usp47 Ubiquitin carboxyl-terminal hydrolase 47, Danio rerio [A0A0R4IFT8]

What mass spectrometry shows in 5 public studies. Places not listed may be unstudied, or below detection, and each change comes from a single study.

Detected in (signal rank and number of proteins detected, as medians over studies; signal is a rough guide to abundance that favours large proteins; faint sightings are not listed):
  PAC2 cells; #1900 of 6400 (1 study)
  embryo; #2800 of 5700 (2 studies, 1700 to 3900)
  sperm; #2600 of 4700 (1 study)
  larval trunk; #4400 of 6800 (1 study)